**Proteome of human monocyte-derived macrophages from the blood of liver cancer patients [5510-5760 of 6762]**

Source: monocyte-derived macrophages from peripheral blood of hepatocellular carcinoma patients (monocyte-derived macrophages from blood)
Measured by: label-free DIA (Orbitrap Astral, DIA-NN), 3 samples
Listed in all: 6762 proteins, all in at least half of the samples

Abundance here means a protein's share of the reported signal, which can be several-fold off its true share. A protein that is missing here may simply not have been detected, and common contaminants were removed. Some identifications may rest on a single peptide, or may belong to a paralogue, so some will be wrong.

DDAH1 – N(G),N(G)-dimethylarginine dimethylaminohydrolase 1	9.6 ppm
FADS2 – Acyl-CoA 6-desaturase	9.6 ppm
C7 – Complement component C7	9.6 ppm
MX1 – MX dynamin like GTPase 1	9.6 ppm
RIPOR1 – Rho family-interacting cell polarization regulator 1	9.6 ppm, detected in 2 of 3
SP3 – Transcription factor Sp3	9.6 ppm
SLC8B1 – Mitochondrial sodium/calcium exchanger protein	9.6 ppm, detected in 2 of 3
PDP2 – [Pyruvate dehydrogenase [acetyl-transferring]]-phosphatase 2, mitochondrial	9.6 ppm
PPIP5K2 – Inositol hexakisphosphate and diphosphoinositol-pentakisphosphate kinase	9.6 ppm
PRCC – Proline-rich protein PRCC	9.5 ppm
XPO4 – Exportin-4	9.5 ppm
TLE5 – TLE family member 5	9.5 ppm, detected in 2 of 3
KDM4B – [histone H3]-trimethyl-L-lysine(9) demethylase	9.5 ppm
OSGEPL1 – tRNA N6-adenosine threonylcarbamoyltransferase, mitochondrial	9.5 ppm, detected in 2 of 3
TMEM168 – Transmembrane protein 168	9.5 ppm
PAFAH2 – Platelet-activating factor acetylhydrolase 2, cytoplasmic	9.5 ppm
RNF14 – E3 ubiquitin-protein ligase RNF14	9.5 ppm
MARCHF5 – E3 ubiquitin-protein ligase MARCHF5	9.5 ppm
BCL6 – B-cell lymphoma 6 protein	9.5 ppm
C6orf47 – Uncharacterized protein C6orf47	9.5 ppm
HGFAC – Hepatocyte growth factor activator serine protease	9.5 ppm
UBE2S – Ubiquitin-conjugating enzyme E2 S	9.5 ppm
NRP2 – Neuropilin-2	9.5 ppm
SERPINB9 – Serpin B9	9.5 ppm, detected in 2 of 3
DMXL1 – DmX-like protein 1	9.4 ppm
PINX1 – PIN2/TERF1-interacting telomerase inhibitor 1	9.4 ppm
DSG2 – Desmoglein 2	9.4 ppm, detected in 2 of 3
EXOC1 – Exocyst complex component 1	9.4 ppm
AVL9 – Late secretory pathway protein AVL9 homolog	9.4 ppm
ADI1 – Acireductone dioxygenase	9.4 ppm
SARAF – Store-operated calcium entry-associated regulatory factor	9.4 ppm
TPCN1 – Two pore channel protein 1	9.4 ppm
NCOR1 – Nuclear receptor corepressor 1	9.4 ppm
UBE2E3 – Ubiquitin-conjugating enzyme E2 E3	9.4 ppm
RYBP – RING1 and YY1-binding protein	9.4 ppm
LPCAT4 – Lysophospholipid acyltransferase LPCAT4	9.4 ppm
PRKD2 – Serine/threonine-protein kinase D2	9.4 ppm
DRG2 – Developmentally-regulated GTP-binding protein 2	9.4 ppm, detected in 2 of 3
MMP8 – Neutrophil collagenase	9.3 ppm
PIEZO2 – Piezo type mechanosensitive ion channel component 2	9.3 ppm, detected in 2 of 3
PSEN2 – Presenilin 2	9.3 ppm
CPEB4 – Cytoplasmic polyadenylation element-binding protein 4	9.3 ppm
PEX5 – Peroxisomal targeting signal 1 receptor	9.3 ppm
ERG28 – Ergosterol biosynthetic protein 28 homolog	9.3 ppm
PDE3B – cGMP-inhibited 3',5'-cyclic phosphodiesterase 3B	9.3 ppm
LRCH3 – DISP complex protein LRCH3	9.3 ppm
POLD3 – DNA polymerase delta subunit 3	9.3 ppm
FA2H – Fatty acid 2-hydroxylase	9.3 ppm
POLA2 – DNA polymerase alpha subunit B	9.3 ppm, detected in 2 of 3
SUPT7L – STAGA complex 65 subunit gamma	9.3 ppm
LARP4 – La-related protein 4	9.3 ppm, detected in 2 of 3
DMAC1 – Distal membrane-arm assembly complex protein 1	9.3 ppm
SMAD5 – Mothers against decapentaplegic homolog 5	9.3 ppm, detected in 2 of 3
KLHL7 – Kelch-like protein 7	9.3 ppm, detected in 2 of 3
TMEM132D – Transmembrane protein 132D	9.3 ppm
GTF2H5 – General transcription factor IIH subunit 5	9.3 ppm
TTC21A – Tetratricopeptide repeat protein 21A	9.3 ppm, detected in 2 of 3
OMA1 – Metalloendopeptidase OMA1, mitochondrial	9.3 ppm, detected in 2 of 3
SRY – Sex-determining region Y protein	9.2 ppm
MTO1 – 5-taurinomethyluridine-[tRNA] synthase subunit MTO1, mitochondrial	9.2 ppm
PARP9 – Protein mono-ADP-ribosyltransferase PARP9	9.2 ppm
MAPRE3 – Microtubule-associated protein RP/EB family member 3	9.2 ppm
ABCF3 – ATP-binding cassette sub-family F member 3	9.2 ppm
MTFR1 – Mitochondrial fission regulator 1	9.2 ppm
RIN3 – Ras and Rab interactor 3	9.2 ppm
TOX2 – TOX high mobility group box family member 2	9.2 ppm
INTS8 – Integrator complex subunit 8	9.2 ppm
PHF20L1 – PHD finger protein 20-like protein 1	9.2 ppm
QNG1 – Queuosine 5'-phosphate N-glycosylase/hydrolase	9.1 ppm
LDHD – Probable D-lactate dehydrogenase, mitochondrial	9.1 ppm
TBC1D20 – TBC1 domain family member 20	9.1 ppm
COL4A3 – Collagen alpha-3(IV) chain	9.1 ppm
CDH2 – Cadherin-2	9.1 ppm
BECN1 – Beclin-1	9.1 ppm
FAP – Prolyl endopeptidase FAP	9.1 ppm
NAGPA – N-acetylglucosamine-1-phosphodiester alpha-N-acetylglucosaminidase	9.1 ppm
IVNS1ABP – Influenza virus NS1A-binding protein	9.1 ppm
SNX17 – Sorting nexin-17	9.1 ppm
FAM118B – Protein FAM118B	9.1 ppm
VSIR – V-type immunoglobulin domain-containing suppressor of T-cell activation	9.1 ppm
ORC5 – Origin recognition complex subunit 5	9.1 ppm
INO80C – INO80 complex subunit C	9 ppm
ANAPC16 – Anaphase-promoting complex subunit 16	9 ppm, detected in 2 of 3
EFL1 – Elongation factor-like GTPase 1	9 ppm
RCE1 – CAAX prenyl protease 2	9 ppm, detected in 2 of 3
F8A1 – 40-kDa huntingtin-associated protein	9 ppm
RAPGEF1 – Rap guanine nucleotide exchange factor 1	9 ppm
POLR3D – DNA-directed RNA polymerase III subunit RPC4	9 ppm
SKIC3 – Superkiller complex protein 3	9 ppm
APBA3 – Amyloid-beta A4 precursor protein-binding family A member 3	9 ppm
ASMTL – Probable bifunctional dTTP/UTP pyrophosphatase/methyltransferase protein	9 ppm
MGAT5 – Alpha-1,6-mannosylglycoprotein 6-beta-N-acetylglucosaminyltransferase A	9 ppm
MEN1 – Menin	9 ppm
ZBTB7B – Zinc finger and BTB domain-containing protein 7B	9 ppm
XRN1 – 5'-3' exoribonuclease 1	9 ppm
DDX59 – Probable ATP-dependent RNA helicase DDX59	9 ppm, detected in 2 of 3
STEAP1 – STEAP1 protein	9 ppm
POLR3E – DNA-directed RNA polymerase III subunit RPC5	8.9 ppm
TMBIM6 – Bax inhibitor 1	8.9 ppm, detected in 2 of 3
CDK7 – Cyclin-dependent kinase 7	8.9 ppm
TTC39B – Tetratricopeptide repeat protein 39B	8.9 ppm
DDX55 – ATP-dependent RNA helicase DDX55	8.9 ppm
GTPBP3 – 5-taurinomethyluridine-[tRNA] synthase subunit GTPB3, mitochondrial	8.9 ppm
ANKS1A – Ankyrin repeat and SAM domain-containing protein 1A	8.9 ppm
PIR – Pirin	8.9 ppm
NGRN – Neugrin	8.9 ppm
ARAP3 – Arf-GAP with Rho-GAP domain, ANK repeat and PH domain-containing protein 3	8.9 ppm
COX11 – Cytochrome c oxidase assembly protein COX11, mitochondrial	8.9 ppm, detected in 2 of 3
RFC3 – Replication factor C subunit 3	8.9 ppm
ACTR8 – Actin-related protein 8	8.9 ppm
UBC – Ubiquitin C	8.9 ppm
IFT27 – Intraflagellar transport protein 27 homolog	8.9 ppm
SMC2 – Structural maintenance of chromosomes protein 2	8.8 ppm
CSNK1E – Casein kinase I isoform epsilon	8.8 ppm
SELENOP – Selenoprotein P	8.8 ppm
RABIF – Guanine nucleotide exchange factor MSS4	8.8 ppm, detected in 2 of 3
MSH3 – DNA mismatch repair protein Msh3	8.8 ppm
HYCC2 – Hyccin 2	8.8 ppm
AP4M1 – AP-4 complex subunit mu-1	8.8 ppm
GTF2H1 – General transcription factor IIH subunit 1	8.8 ppm
LZIC – Protein LZIC	8.8 ppm, detected in 2 of 3
SKIC2 – Superkiller complex protein 2	8.8 ppm
MED14 – Mediator of RNA polymerase II transcription subunit 14	8.8 ppm
ZNF346 – Zinc finger protein 346	8.7 ppm
ZNRF2 – E3 ubiquitin-protein ligase ZNRF2	8.7 ppm, detected in 2 of 3
SAMD1 – Sterile alpha motif domain-containing protein 1	8.7 ppm
FITM2 – Acyl-coenzyme A diphosphatase FITM2	8.7 ppm
CNST – Consortin	8.7 ppm, detected in 2 of 3
SERF2 – Small EDRK-rich factor 2	8.7 ppm
FGL2 – Fibroleukin	8.7 ppm
SCIN – Scinderin	8.7 ppm
A2ML1 – Alpha-2-macroglobulin-like protein 1	8.7 ppm
RPTOR – Regulatory-associated protein of mTOR	8.7 ppm
MIER1 – Mesoderm induction early response protein 1	8.7 ppm
CHD1L – Chromodomain-helicase-DNA-binding protein 1-like	8.7 ppm
RRP36 – Ribosomal RNA processing protein 36 homolog	8.7 ppm
UPF3B – Regulator of nonsense transcripts 3B	8.7 ppm
NXT2 – NTF2-related export protein 2	8.7 ppm
MKNK1 – MAP kinase-interacting serine/threonine-protein kinase 1	8.7 ppm
PGM1 – Phosphoglucomutase-1	8.7 ppm
SYNJ2 – Synaptojanin-2	8.7 ppm
PPP3CB – Serine/threonine-protein phosphatase 2B catalytic subunit beta isoform	8.7 ppm
CD164 – Sialomucin core protein 24	8.6 ppm
MNAT1 – CDK-activating kinase assembly factor MAT1	8.6 ppm
OR1D4 – Olfactory receptor 1D4	8.6 ppm
GLRX – Glutaredoxin-1	8.6 ppm
RREB1 – Ras-responsive element-binding protein 1	8.6 ppm
APTX – Aprataxin	8.6 ppm, detected in 2 of 3
PAK1 – Serine/threonine-protein kinase PAK 1	8.6 ppm
CIZ1 – Cip1-interacting zinc finger protein	8.6 ppm
SGK3 – Serine/threonine-protein kinase Sgk3	8.6 ppm, detected in 2 of 3
MMS19 – MMS19 nucleotide excision repair protein homolog	8.6 ppm
FBXL6 – F-box/LRR-repeat protein 6	8.6 ppm
CFD – Complement factor D	8.6 ppm
CDCA8 – Borealin	8.6 ppm
IRS2 – Insulin receptor substrate 2	8.6 ppm
METAP2 – Methionine aminopeptidase 2	8.6 ppm
ASCC1 – Activating signal cointegrator 1 complex subunit 1	8.5 ppm
PRDM10 – PR domain zinc finger protein 10	8.5 ppm
MRPL36 – Large ribosomal subunit protein bL36m	8.5 ppm
ZGPAT – Zinc finger CCCH-type with G patch domain-containing protein	8.5 ppm
KIAA1755 – Uncharacterized protein KIAA1755	8.5 ppm
SEPTIN8 – Septin-8	8.5 ppm
TRMT61B – tRNA (adenine(58)-N(1))-methyltransferase, mitochondrial	8.5 ppm
GPS1 – G protein pathway suppressor 1	8.5 ppm
TK1 – Thymidine kinase, cytosolic	8.5 ppm
FBXW11 – F-box/WD repeat-containing protein 11	8.5 ppm
TNIP1 – TNFAIP3-interacting protein 1	8.5 ppm
CCDC88C – Protein Daple	8.5 ppm
RHBDF1 – Inactive rhomboid protein 1	8.5 ppm
TNFRSF10A – Tumor necrosis factor receptor superfamily member 10A	8.5 ppm
TMEM126B – Complex I assembly factor TMEM126B, mitochondrial	8.5 ppm
NSD2 – Histone-lysine N-methyltransferase NSD2	8.5 ppm
KAT5 – Histone acetyltransferase KAT5	8.5 ppm
RAB33A – Ras-related protein Rab-33A	8.5 ppm
CNN3 – Calponin-3	8.5 ppm
DYNLT3 – Dynein light chain Tctex-type 3	8.5 ppm
SLC11A1 – Natural resistance-associated macrophage protein 1	8.5 ppm
USP3 – Ubiquitin carboxyl-terminal hydrolase 3	8.4 ppm
SH3PXD2A – SH3 and PX domain-containing protein 2A	8.4 ppm, detected in 2 of 3
RALGAPB – Ral GTPase-activating protein subunit beta	8.4 ppm
STARD8 – StAR-related lipid transfer protein 8	8.4 ppm, detected in 2 of 3
COMMD1 – COMM domain-containing protein 1	8.4 ppm
MGA – MAX dimerization protein MGA	8.4 ppm
BNIP3L – BCL2/adenovirus E1B 19 kDa protein-interacting protein 3-like	8.4 ppm, detected in 2 of 3
GNPNAT1 – Glucosamine 6-phosphate N-acetyltransferase	8.4 ppm
ZCCHC7 – Zinc finger CCHC domain-containing protein 7	8.4 ppm, detected in 2 of 3
NUDT16 – U8 snoRNA-decapping enzyme	8.4 ppm
GPATCH11 – G patch domain-containing protein 11	8.4 ppm
FYN – Tyrosine-protein kinase Fyn	8.4 ppm
TBC1D8B – TBC1 domain family member 8B	8.4 ppm
BRAT1 – Integrator complex assembly factor BRAT1	8.4 ppm, detected in 2 of 3
PSMG2 – Proteasome assembly chaperone 2	8.4 ppm
ROCK2 – Rho-associated protein kinase 2	8.4 ppm
ASCC2 – Activating signal cointegrator 1 complex subunit 2	8.3 ppm
UBE2J2 – Ubiquitin-conjugating enzyme E2 J2	8.3 ppm
TRUB1 – Pseudouridylate synthase TRUB1	8.3 ppm
EXOC8 – Exocyst complex component 8	8.3 ppm
STXBP1 – Syntaxin-binding protein 1	8.3 ppm
TAF13 – Transcription initiation factor TFIID subunit 13	8.3 ppm, detected in 2 of 3
ANAPC5 – Anaphase-promoting complex subunit 5	8.3 ppm
TMEM219 – Insulin-like growth factor-binding protein 3 receptor	8.3 ppm
ATP7A – Copper-transporting ATPase 1	8.3 ppm, detected in 2 of 3
NPHP1 – Nephrocystin-1	8.3 ppm, detected in 2 of 3
TAF1L – Transcription initiation factor TFIID subunit 1-like	8.3 ppm
HSPBP1 – Hsp70-binding protein 1	8.3 ppm
ISCA1 – Iron-sulfur cluster assembly 1 homolog, mitochondrial	8.3 ppm
STC1 – Stanniocalcin-1	8.3 ppm
PEX1 – Peroxisomal ATPase PEX1	8.3 ppm
BLOC1S2 – Biogenesis of lysosome-related organelles complex 1 subunit 2	8.3 ppm
J3KR12 – Uncharacterized protein	8.3 ppm
UBN1 – Ubinuclein-1	8.3 ppm
PLD4 – 5'-3' exonuclease PLD4	8.3 ppm
MED26 – Mediator of RNA polymerase II transcription subunit 26	8.3 ppm, detected in 2 of 3
UNC119B – Protein unc-119 homolog B	8.3 ppm
EMB – Embigin	8.3 ppm
HTRA1 – Serine protease HTRA1	8.2 ppm
TCF25 – Ribosome quality control complex subunit TCF25	8.2 ppm
AREG – Amphiregulin	8.2 ppm
PON1 – Serum paraoxonase/arylesterase 1	8.2 ppm
FOSL2 – Fos-related antigen 2	8.2 ppm
DOK1 – Docking protein 1	8.2 ppm
SUOX – Sulfite oxidase, mitochondrial	8.2 ppm
COG3 – Conserved oligomeric Golgi complex subunit 3	8.2 ppm
AAGAB – Alpha- and gamma-adaptin-binding protein p34	8.2 ppm, detected in 2 of 3
LRSAM1 – E3 ubiquitin-protein ligase LRSAM1	8.2 ppm
ARIH2 – E3 ubiquitin-protein ligase ARIH2	8.2 ppm
NFIC – Nuclear factor 1 C-type	8.2 ppm
TRIM56 – E3 ubiquitin-protein ligase TRIM56	8.2 ppm
DGCR8 – Microprocessor complex subunit DGCR8	8.1 ppm
GTF2H2 – General transcription factor IIH subunit 2	8.1 ppm
NEK7 – Serine/threonine-protein kinase Nek7	8.1 ppm
SESN1 – Sestrin-1	8.1 ppm
FGFR1 – Fibroblast growth factor receptor 1	8.1 ppm
LPCAT3 – Lysophospholipid acyltransferase 5	8.1 ppm
TMED8 – Protein TMED8	8.1 ppm
ACAD11 – Acyl-CoA dehydrogenase family member 11	8.1 ppm
SPAST – Spastin	8.1 ppm
HIVEP3 – Transcription factor HIVEP3	8.1 ppm
TRERF1 – Transcriptional regulating factor 1	8.1 ppm
ZBTB8OS – Protein archease	8.1 ppm
R3HCC1 – R3H and coiled-coil domain-containing protein 1	8.1 ppm, detected in 2 of 3
THG1L – Probable tRNA(His) guanylyltransferase	8.1 ppm
MRM1 – rRNA methyltransferase 1, mitochondrial	8 ppm
SPRY2 – Protein sprouty homolog 2	8 ppm
TPCN2 – Two pore channel protein 2	8 ppm
CWC25 – Pre-mRNA-splicing factor CWC25 homolog	8 ppm
SNAPC2 – snRNA-activating protein complex subunit 2	8 ppm, detected in 2 of 3
NMT2 – Glycylpeptide N-tetradecanoyltransferase 2	8 ppm
TMEM260 – Protein O-mannosyl-transferase TMEM260	8 ppm, detected in 2 of 3
ZNF385A – Zinc finger protein 385A	8 ppm